Homo sapiens RWDD3 – RWD domain-containing protein 3

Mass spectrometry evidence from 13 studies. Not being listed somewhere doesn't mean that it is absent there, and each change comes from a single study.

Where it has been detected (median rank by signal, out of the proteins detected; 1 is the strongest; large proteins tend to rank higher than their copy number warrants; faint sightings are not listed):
* SCaBER cells — rank 3700 of 5400 (1 study)
* embryonic stem cells — rank 6000 of 9200 (2 studies, 5900 to 6100)
* HEK293 cells — rank 5900 of 8700 (1 study)
* embryoid bodies — rank 6100 of 8900 (1 study)

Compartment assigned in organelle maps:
* cytosol, including cytoskeleton — HCC827 cells
* cytosol — HEK293 cells

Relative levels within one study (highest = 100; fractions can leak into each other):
* HCC38 cells 100, CAL-51 cells 91, SUM149PT cells 85, MDA-MB-157 cells 80, down to T47D cells 32

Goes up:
* iPSC 201B7 vs parental dermal fibroblasts — human induced pluripotent stem cells 201B7 vs human dermal fibroblasts HDF1388 in culture — 5.1x (n=3)
* day 18 vs day 0 of neuronal induction, 3D culture — human ReNcell neural stem cells differentiated into neurons — 1.4x (n=2)
* differentiated vs undifferentiated, wild type — human SH-SY5Y neuroblastoma cells — quantified only in Diff WT (n=3)

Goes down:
* adrenocortical tumour vs normal adrenal tissue — adrenal gland tissue from children — 1.5x (n=32)
* compound T (48 h) vs DMSO — human LNCaP cells — 1.6x (n=3)

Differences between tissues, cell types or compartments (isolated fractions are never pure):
* nucleus vs cytosol, resting cells — Homo sapiens CD4+ T cells — 2.6x lower (n=3)
* membrane/organelle fraction vs cytosol, resting cells — Homo sapiens CD4+ T cells — 3x lower (n=3)